Pank2 (Pantothenate kinase 2) in Rattus norvegicus

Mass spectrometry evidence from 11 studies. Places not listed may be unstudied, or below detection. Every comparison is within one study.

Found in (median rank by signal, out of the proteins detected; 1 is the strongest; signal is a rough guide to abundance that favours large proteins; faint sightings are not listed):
lung — #3600 of 7600 (2 studies, 2000 to 5200)
testis — #3500 of 5600 (1 study)
heart — #3900 of 6400 (3 studies, 3000 to 4700)
frontal cortex — #4000 of 6700 (1 study)
hippocampus — #5600 of 8500 (2 studies, 5400 to 5800)
INS-1E cells — #6500 of 10000 (1 study)

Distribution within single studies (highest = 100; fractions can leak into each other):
lung 100, testis 44, kidney 12

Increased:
angiotumoroid (tumor cells plus microvascular fragments) vs microvascular fragment spheroid, in angiotumoroids of primary rat breast tumor cells co-cultured with adipose-derived microvascular fragments in low-attachment culture vs spheroids of rat adipose-derived microvascular fragments grown in low-attachment culture: 2.2-fold (n=4)

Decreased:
Tbx18 transduction vs GFP transduction, in neonatal rat ventricular myocytes in culture: 1.5-fold (n=5)

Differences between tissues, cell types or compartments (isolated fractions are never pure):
cytoplasm vs total lysate, in Rattus norvegicus INS-1E cells: 1.8-fold higher (n=3)
lung vs kidney, in Rattus norvegicus: 7.9-fold higher (n=4)